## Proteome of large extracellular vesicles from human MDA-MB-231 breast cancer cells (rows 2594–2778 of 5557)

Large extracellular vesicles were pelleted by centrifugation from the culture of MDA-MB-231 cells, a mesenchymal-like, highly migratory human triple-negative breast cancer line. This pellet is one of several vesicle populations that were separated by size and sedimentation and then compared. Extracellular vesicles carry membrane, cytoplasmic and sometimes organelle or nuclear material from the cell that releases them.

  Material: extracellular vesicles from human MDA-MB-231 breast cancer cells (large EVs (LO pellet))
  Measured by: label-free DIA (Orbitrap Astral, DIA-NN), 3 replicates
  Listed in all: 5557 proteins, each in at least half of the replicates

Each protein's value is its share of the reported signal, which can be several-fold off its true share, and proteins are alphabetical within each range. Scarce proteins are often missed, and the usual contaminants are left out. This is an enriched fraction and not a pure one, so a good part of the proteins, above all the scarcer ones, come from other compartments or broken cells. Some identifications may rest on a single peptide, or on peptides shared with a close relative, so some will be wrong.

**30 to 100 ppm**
{"Symbol": "AASDHPPT", "Protein id": "Q9NRN7", "Protein name": "L-aminoadipate-semialdehyde dehydrogenase-phosphopantetheinyl transferase"}
{"Symbol": "ADISSP", "Protein id": "Q9GZN8", "Protein name": "Adipose-secreted signaling protein"}
{"Symbol": "AGTPBP1", "Protein id": "Q9UPW5", "Protein name": "Cytosolic carboxypeptidase 1"}
{"Symbol": "AQR", "Protein id": "O60306", "Protein name": "RNA helicase aquarius"}
{"Symbol": "ATG9A", "Protein id": "Q7Z3C6", "Protein name": "Autophagy-related protein 9A"}
{"Symbol": "B4GALT7", "Protein id": "Q9UBV7", "Protein name": "Beta-1,4-galactosyltransferase 7"}
{"Symbol": "C11orf68", "Protein id": "Q9H3H3", "Protein name": "UPF0696 protein C11orf68"}
{"Symbol": "C2CD2L", "Protein id": "O14523", "Protein name": "Phospholipid transfer protein C2CD2L"}
{"Symbol": "CDC42BPA", "Protein id": "Q5VT25", "Protein name": "Serine/threonine-protein kinase MRCK alpha"}
{"Symbol": "CNIH4", "Protein id": "Q9P003", "Protein name": "Protein cornichon homolog 4"}
{"Symbol": "COPG2", "Protein id": "Q9UBF2", "Protein name": "Coatomer subunit gamma-2"}
{"Symbol": "COPS3", "Protein id": "Q9UNS2", "Protein name": "COP9 signalosome complex subunit 3"}
{"Symbol": "COQ9", "Protein id": "O75208", "Protein name": "Ubiquinone biosynthesis protein COQ9, mitochondrial"}
{"Symbol": "CRKL", "Protein id": "P46109", "Protein name": "Crk-like protein"}
{"Symbol": "CUL3", "Protein id": "Q13618", "Protein name": "Cullin-3"}
{"Symbol": "CYP1B1", "Protein id": "Q16678", "Protein name": "Cytochrome P450 1B1"}
{"Symbol": "CYTH1", "Protein id": "Q15438", "Protein name": "Cytohesin-1"}
{"Symbol": "DBNL", "Protein id": "Q9UJU6", "Protein name": "Drebrin-like protein"}
{"Symbol": "DCTPP1", "Protein id": "Q9H773", "Protein name": "dCTP pyrophosphatase 1"}
{"Symbol": "DDHD1", "Protein id": "Q8NEL9", "Protein name": "Phospholipase DDHD1"}
{"Symbol": "DDX28", "Protein id": "Q9NUL7", "Protein name": "Probable ATP-dependent RNA helicase DDX28"}
{"Symbol": "DHRSX", "Protein id": "Q8N5I4", "Protein name": "Polyprenol dehydrogenase"}
{"Symbol": "ECHDC1", "Protein id": "Q9NTX5", "Protein name": "Ethylmalonyl-CoA decarboxylase"}
{"Symbol": "EHBP1", "Protein id": "Q8NDI1", "Protein name": "EH domain-binding protein 1"}
{"Symbol": "EIF3I", "Protein id": "Q13347", "Protein name": "Eukaryotic translation initiation factor 3 subunit I"}
{"Symbol": "ELAC2", "Protein id": "Q9BQ52", "Protein name": "Zinc phosphodiesterase ELAC protein 2"}
{"Symbol": "EXT1", "Protein id": "Q16394", "Protein name": "Exostosin-1"}
{"Symbol": "FABP1", "Protein id": "P07148", "Protein name": "Fatty acid-binding protein, liver"}
{"Symbol": "FAM177A1", "Protein id": "Q8N128", "Protein name": "Protein FAM177A1"}
{"Symbol": "FARSA", "Protein id": "Q9Y285", "Protein name": "Phenylalanine--tRNA ligase alpha subunit"}
{"Symbol": "GALC", "Protein id": "P54803", "Protein name": "Galactocerebrosidase"}
{"Symbol": "GGT5", "Protein id": "P36269", "Protein name": "Glutathione hydrolase 5 proenzyme"}
{"Symbol": "GRSF1", "Protein id": "Q12849", "Protein name": "G-rich sequence factor 1"}
{"Symbol": "H6PD", "Protein id": "O95479", "Protein name": "GDH/6PGL endoplasmic bifunctional protein"}
{"Symbol": "HSDL1", "Protein id": "Q3SXM5", "Protein name": "Inactive hydroxysteroid dehydrogenase-like protein 1"}
{"Symbol": "ICOSLG", "Protein id": "O75144", "Protein name": "ICOS ligand"}
{"Symbol": "IFIT1", "Protein id": "P09914", "Protein name": "Antiviral innate immune response effector IFIT1"}
{"Symbol": "IFIT3", "Protein id": "O14879", "Protein name": "Interferon-induced protein with tetratricopeptide repeats 3"}
{"Symbol": "LAMTOR2", "Protein id": "Q9Y2Q5", "Protein name": "Ragulator complex protein LAMTOR2"}
{"Symbol": "LCAT", "Protein id": "P04180", "Protein name": "Phosphatidylcholine-sterol acyltransferase"}
{"Symbol": "LEO1", "Protein id": "Q8WVC0", "Protein name": "RNA polymerase-associated protein LEO1"}
{"Symbol": "LRP6", "Protein id": "O75581", "Protein name": "Low-density lipoprotein receptor-related protein 6"}
{"Symbol": "METAP2", "Protein id": "P50579", "Protein name": "Methionine aminopeptidase 2"}
{"Symbol": "MGAT4B", "Protein id": "Q9UQ53", "Protein name": "Alpha-1,3-mannosyl-glycoprotein 4-beta-N-acetylglucosaminyltransferase B"}
{"Symbol": "MIPEP", "Protein id": "Q99797", "Protein name": "Mitochondrial intermediate peptidase"}
{"Symbol": "MUL1", "Protein id": "Q969V5", "Protein name": "Mitochondrial ubiquitin ligase activator of NFKB 1"}
{"Symbol": "NRP2", "Protein id": "O60462", "Protein name": "Neuropilin-2"}
{"Symbol": "PDSS1", "Protein id": "Q5T2R2", "Protein name": "All trans-polyprenyl-diphosphate synthase PDSS1"}
{"Symbol": "PI4KA", "Protein id": "P42356", "Protein name": "Phosphatidylinositol 4-kinase alpha"}
{"Symbol": "PKP2", "Protein id": "Q99959", "Protein name": "Plakophilin-2"}
{"Symbol": "POFUT2", "Protein id": "Q9Y2G5", "Protein name": "GDP-fucose protein O-fucosyltransferase 2"}
{"Symbol": "PPP6R1", "Protein id": "Q9UPN7", "Protein name": "Serine/threonine-protein phosphatase 6 regulatory subunit 1"}
{"Symbol": "PREP", "Protein id": "P48147", "Protein name": "Prolyl endopeptidase"}
{"Symbol": "PTPN23", "Protein id": "Q9H3S7", "Protein name": "Tyrosine-protein phosphatase non-receptor type 23"}
{"Symbol": "PUF60", "Protein id": "Q9UHX1", "Protein name": "Poly(U)-binding-splicing factor PUF60"}
{"Symbol": "PWP1", "Protein id": "Q13610", "Protein name": "Periodic tryptophan protein 1 homolog"}
{"Symbol": "RAPH1", "Protein id": "Q70E73", "Protein name": "Ras-associated and pleckstrin homology domains-containing protein 1"}
{"Symbol": "RMDN3", "Protein id": "Q96TC7", "Protein name": "Regulator of microtubule dynamics protein 3"}
{"Symbol": "RNF11", "Protein id": "Q9Y3C5", "Protein name": "RING finger protein 11"}
{"Symbol": "RNF24", "Protein id": "Q9Y225", "Protein name": "RING finger protein 24"}
{"Symbol": "RPA1", "Protein id": "P27694", "Protein name": "Replication protein A 70 kDa DNA-binding subunit"}
{"Symbol": "RPL10", "Protein id": "P27635", "Protein name": "Large ribosomal subunit protein uL16"}
{"Symbol": "RPL24", "Protein id": "P83731", "Protein name": "Large ribosomal subunit protein eL24"}
{"Symbol": "RPS27", "Protein id": "P42677", "Protein name": "Small ribosomal subunit protein eS27"}
{"Symbol": "RPS7", "Protein id": "P62081", "Protein name": "Small ribosomal subunit protein eS7"}
{"Symbol": "SEH1L", "Protein id": "Q96EE3", "Protein name": "Nucleoporin SEH1"}
{"Symbol": "SLC15A4", "Protein id": "Q8N697", "Protein name": "Solute carrier family 15 member 4"}
{"Symbol": "SMAP1", "Protein id": "Q8IYB5", "Protein name": "Stromal membrane-associated protein 1"}
{"Symbol": "SMCHD1", "Protein id": "A6NHR9", "Protein name": "Structural maintenance of chromosomes flexible hinge domain-containing protein 1"}
{"Symbol": "SNF8", "Protein id": "Q96H20", "Protein name": "Vacuolar-sorting protein SNF8"}
{"Symbol": "SNRNP70", "Protein id": "P08621", "Protein name": "U1 small nuclear ribonucleoprotein 70 kDa"}
{"Symbol": "SRP72", "Protein id": "O76094", "Protein name": "Signal recognition particle subunit SRP72"}
{"Symbol": "TAPT1", "Protein id": "Q6NXT6", "Protein name": "Transmembrane anterior posterior transformation protein 1 homolog"}
{"Symbol": "TMEM131", "Protein id": "Q92545", "Protein name": "Transmembrane protein 131"}
{"Symbol": "TMEM167B", "Protein id": "Q9NRX6", "Protein name": "Protein kish-B"}
{"Symbol": "TMEM218", "Protein id": "A2RU14", "Protein name": "Transmembrane protein 218"}
{"Symbol": "TNPO3", "Protein id": "Q9Y5L0", "Protein name": "Transportin-3"}
{"Symbol": "TOMM40L", "Protein id": "Q969M1", "Protein name": "Mitochondrial import receptor subunit TOM40B"}
{"Symbol": "VPS29", "Protein id": "Q9UBQ0", "Protein name": "Vacuolar protein sorting-associated protein 29"}
{"Symbol": "VPS37C", "Protein id": "A5D8V6", "Protein name": "Vacuolar protein sorting-associated protein 37C"}
{"Symbol": "XPO7", "Protein id": "Q9UIA9", "Protein name": "Exportin-7"}

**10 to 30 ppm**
{"Symbol": "AIFM2", "Accession": "Q9BRQ8", "Description": "Ferroptosis suppressor protein 1"}
{"Symbol": "AP3S1", "Accession": "Q92572", "Description": "AP-3 complex subunit sigma-1"}
{"Symbol": "ARHGEF1", "Accession": "Q92888", "Description": "Rho guanine nucleotide exchange factor 1"}
{"Symbol": "ARL3", "Accession": "P36405", "Description": "ADP-ribosylation factor-like protein 3"}
{"Symbol": "ATP1A3", "Accession": "P13637", "Description": "Sodium/potassium-transporting ATPase subunit alpha-3"}
{"Symbol": "ATP6V0A4", "Accession": "Q9HBG4", "Description": "V-type proton ATPase 116 kDa subunit a 4"}
{"Symbol": "ATP6V1H", "Accession": "Q9UI12", "Description": "V-type proton ATPase subunit H"}
{"Symbol": "BACE1", "Accession": "P56817", "Description": "Beta-secretase 1"}
{"Symbol": "BICD2", "Accession": "Q8TD16", "Description": "Protein bicaudal D homolog 2"}
{"Symbol": "BTF3L4", "Accession": "Q96K17", "Description": "Transcription factor BTF3 homolog 4"}
{"Symbol": "C6orf120", "Accession": "Q7Z4R8", "Description": "UPF0669 protein C6orf120"}
{"Symbol": "CARHSP1", "Accession": "Q9Y2V2", "Description": "Calcium-regulated heat-stable protein 1"}
{"Symbol": "CD99L2", "Accession": "Q8TCZ2", "Description": "CD99 antigen-like protein 2"}
{"Symbol": "CHD4", "Accession": "Q14839", "Description": "Chromodomain-helicase-DNA-binding protein 4"}
{"Symbol": "CLASP1", "Accession": "Q7Z460", "Description": "CLIP-associating protein 1"}
{"Symbol": "CLCN7", "Accession": "P51798", "Description": "H(+)/Cl(-) exchange transporter 7"}
{"Symbol": "CLUH", "Accession": "O75153", "Description": "Clustered mitochondria protein homolog"}
{"Symbol": "COASY", "Accession": "Q13057", "Description": "Bifunctional coenzyme A synthase"}
{"Symbol": "CSTF1", "Accession": "Q05048", "Description": "Cleavage stimulation factor subunit 1"}
{"Symbol": "DBT", "Accession": "P11182", "Description": "Lipoamide acyltransferase component of branched-chain alpha-keto acid dehydrogenase complex, mitochondrial"}
{"Symbol": "DCUN1D3", "Accession": "Q8IWE4", "Description": "DCN1-like protein 3"}
{"Symbol": "DNAJB1", "Accession": "P25685", "Description": "DnaJ homolog subfamily B member 1"}
{"Symbol": "ECPAS", "Accession": "Q5VYK3", "Description": "Proteasome adapter and scaffold protein ECM29"}
{"Symbol": "EIF3G", "Accession": "O75821", "Description": "Eukaryotic translation initiation factor 3 subunit G"}
{"Symbol": "EOGT", "Accession": "Q5NDL2", "Description": "EGF domain-specific O-linked N-acetylglucosamine transferase"}
{"Symbol": "ERBB2", "Accession": "P04626", "Description": "Receptor tyrosine-protein kinase erbB-2"}
{"Symbol": "ERI3", "Accession": "O43414", "Description": "ERI1 exoribonuclease 3"}
{"Symbol": "F2RL3", "Accession": "Q96RI0", "Description": "Proteinase-activated receptor 4"}
{"Symbol": "FBXW11", "Accession": "Q9UKB1", "Description": "F-box/WD repeat-containing protein 11"}
{"Symbol": "FRYL", "Accession": "O94915", "Description": "Protein furry homolog-like"}
{"Symbol": "FSTL1", "Accession": "Q12841", "Description": "Follistatin-related protein 1"}
{"Symbol": "FYCO1", "Accession": "Q9BQS8", "Description": "FYVE and coiled-coil domain-containing protein 1"}
{"Symbol": "GALNT4", "Accession": "Q8N4A0", "Description": "Polypeptide N-acetylgalactosaminyltransferase 4"}
{"Symbol": "GBF1", "Accession": "Q92538", "Description": "Golgi-specific brefeldin A-resistance guanine nucleotide exchange factor 1"}
{"Symbol": "GLB1", "Accession": "P16278", "Description": "Beta-galactosidase"}
{"Symbol": "HERC2", "Accession": "O95714", "Description": "E3 ubiquitin-protein ligase HERC2"}
{"Symbol": "HEXIM1", "Accession": "O94992", "Description": "Protein HEXIM1"}
{"Symbol": "HINT2", "Accession": "Q9BX68", "Description": "Adenosine 5'-monophosphoramidase HINT2"}
{"Symbol": "HLA-G", "Accession": "P17693", "Description": "HLA class I histocompatibility antigen, alpha chain G"}
{"Symbol": "IFNGR2", "Accession": "P38484", "Description": "Interferon gamma receptor 2"}
{"Symbol": "INPP5A", "Accession": "Q14642", "Description": "Inositol polyphosphate-5-phosphatase A"}
{"Symbol": "IRGQ", "Accession": "Q8WZA9", "Description": "Immunity-related GTPase family Q protein"}
{"Symbol": "KEAP1", "Accession": "Q14145", "Description": "Kelch-like ECH-associated protein 1"}
{"Symbol": "KHSRP", "Accession": "Q92945", "Description": "Far upstream element-binding protein 2"}
{"Symbol": "LIAS", "Accession": "O43766", "Description": "Lipoyl synthase, mitochondrial"}
{"Symbol": "MCM2", "Accession": "P49736", "Description": "DNA replication licensing factor MCM2"}
{"Symbol": "MCM6", "Accession": "Q14566", "Description": "DNA replication licensing factor MCM6"}
{"Symbol": "MICU1", "Accession": "Q9BPX6", "Description": "Calcium uptake protein 1, mitochondrial"}
{"Symbol": "MLH1", "Accession": "P40692", "Description": "DNA mismatch repair protein Mlh1"}
{"Symbol": "MRPL19", "Accession": "P49406", "Description": "Large ribosomal subunit protein bL19m"}
{"Symbol": "MRPL58", "Accession": "Q14197", "Description": "Large ribosomal subunit protein mL62"}
{"Symbol": "MVD", "Accession": "P53602", "Description": "Diphosphomevalonate decarboxylase"}
{"Symbol": "NFKB2", "Accession": "Q00653", "Description": "Nuclear factor NF-kappa-B p100 subunit"}
{"Symbol": "NHSL3", "Accession": "Q9P206", "Description": "NHS-like protein 3"}
{"Symbol": "NIPSNAP3A", "Accession": "Q9UFN0", "Description": "Protein NipSnap homolog 3A"}
{"Symbol": "NME3", "Accession": "Q13232", "Description": "Nucleoside diphosphate kinase 3"}
{"Symbol": "NMI", "Accession": "Q13287", "Description": "N-myc-interactor"}
{"Symbol": "NUBPL", "Accession": "Q8TB37", "Description": "Iron-sulfur cluster transfer protein NUBPL"}
{"Symbol": "NUDT21", "Accession": "O43809", "Description": "Cleavage and polyadenylation specificity factor subunit 5"}
{"Symbol": "PEF1", "Accession": "Q9UBV8", "Description": "Peflin"}
{"Symbol": "PELO", "Accession": "Q9BRX2", "Description": "Protein pelota homolog"}
{"Symbol": "PEX14", "Accession": "O75381", "Description": "Peroxisomal membrane protein PEX14"}
{"Symbol": "PORCN", "Accession": "Q9H237", "Description": "Protein-serine O-palmitoleoyltransferase porcupine"}
{"Symbol": "PPP1R9B", "Accession": "Q96SB3", "Description": "Neurabin-2"}
{"Symbol": "PRKCD", "Accession": "Q05655", "Description": "Protein kinase C delta type"}
{"Symbol": "PRPSAP2", "Accession": "O60256", "Description": "Phosphoribosyl pyrophosphate synthase-associated protein 2"}
{"Symbol": "PRRC1", "Accession": "Q96M27", "Description": "Protein PRRC1"}
{"Symbol": "QTRT2", "Accession": "Q9H974", "Description": "Queuine tRNA-ribosyltransferase accessory subunit 2"}
{"Symbol": "RDH14", "Accession": "Q9HBH5", "Description": "Retinol dehydrogenase 14"}
{"Symbol": "RHOT1", "Accession": "Q8IXI2", "Description": "Mitochondrial Rho GTPase 1"}
{"Symbol": "RIPOR1", "Accession": "Q6ZS17", "Description": "Rho family-interacting cell polarization regulator 1"}
{"Symbol": "RPIA", "Accession": "P49247", "Description": "Ribose-5-phosphate isomerase"}
{"Symbol": "SAP30BP", "Accession": "Q9UHR5", "Description": "SAP30-binding protein"}
{"Symbol": "SEC61A2", "Accession": "Q9H9S3", "Description": "Protein transport protein Sec61 subunit alpha isoform 2"}
{"Symbol": "SGPL1", "Accession": "O95470", "Description": "Sphingosine-1-phosphate lyase 1"}
{"Symbol": "SIRT1", "Accession": "Q96EB6", "Description": "NAD-dependent protein deacetylase sirtuin-1"}
{"Symbol": "SLC16A1", "Accession": "P53985", "Description": "Monocarboxylate transporter 1"}
{"Symbol": "SLC29A2", "Accession": "Q14542", "Description": "Equilibrative nucleoside transporter 2"}
{"Symbol": "SLC29A3", "Accession": "Q9BZD2", "Description": "Equilibrative nucleoside transporter 3"}
{"Symbol": "SLC41A1", "Accession": "Q8IVJ1", "Description": "Solute carrier family 41 member 1"}
{"Symbol": "SPART", "Accession": "Q8N0X7", "Description": "Spartin"}
{"Symbol": "SPECC1", "Accession": "Q5M775", "Description": "Cytospin-B"}
{"Symbol": "SRPX", "Accession": "P78539", "Description": "Sushi repeat-containing protein SRPX"}
{"Symbol": "STK11", "Accession": "Q15831", "Description": "Serine/threonine-protein kinase STK11"}
{"Symbol": "STS", "Accession": "P08842", "Description": "Steryl-sulfatase"}
{"Symbol": "TAOK1", "Accession": "Q7L7X3", "Description": "Serine/threonine-protein kinase TAO1"}
{"Symbol": "TAX1BP3", "Accession": "O14907", "Description": "Tax1-binding protein 3"}
{"Symbol": "TBCD", "Accession": "Q9BTW9", "Description": "Tubulin-specific chaperone D"}
{"Symbol": "TEX264", "Accession": "Q9Y6I9", "Description": "Testis-expressed protein 264"}
{"Symbol": "TFB1M", "Accession": "Q8WVM0", "Description": "Dimethyladenosine transferase 1, mitochondrial"}
{"Symbol": "TLCD4", "Accession": "Q96MV1", "Description": "TLC domain-containing protein 4"}
{"Symbol": "TMEM161A", "Accession": "Q9NX61", "Description": "Transmembrane protein 161A"}
{"Symbol": "TMEM177", "Accession": "Q53S58", "Description": "Transmembrane protein 177"}
{"Symbol": "TMEM50B", "Accession": "P56557", "Description": "Transmembrane protein 50B"}
{"Symbol": "TMEM94", "Accession": "Q12767", "Description": "Transmembrane protein 94"}
{"Symbol": "TMEM9B", "Accession": "Q9NQ34", "Description": "Transmembrane protein 9B"}
{"Symbol": "TRAPPC11", "Accession": "Q7Z392", "Description": "Trafficking protein particle complex subunit 11"}
{"Symbol": "TRPV4", "Accession": "Q9HBA0", "Description": "Transient receptor potential cation channel subfamily V member 4"}
{"Symbol": "TVP23B", "Accession": "Q9NYZ1", "Description": "Golgi apparatus membrane protein TVP23 homolog B"}
{"Symbol": "UBA6", "Accession": "A0AVT1", "Description": "Ubiquitin-like modifier-activating enzyme 6"}
{"Symbol": "VAPB", "Accession": "O95292", "Description": "Vesicle-associated membrane protein-associated protein B/C"}
{"Symbol": "VASN", "Accession": "Q6EMK4", "Description": "Vasorin"}
{"Symbol": "VPS50", "Accession": "Q96JG6", "Description": "Syndetin"}
{"Symbol": "ZC3HAV1", "Accession": "Q7Z2W4", "Description": "Zinc finger CCCH-type antiviral protein 1"}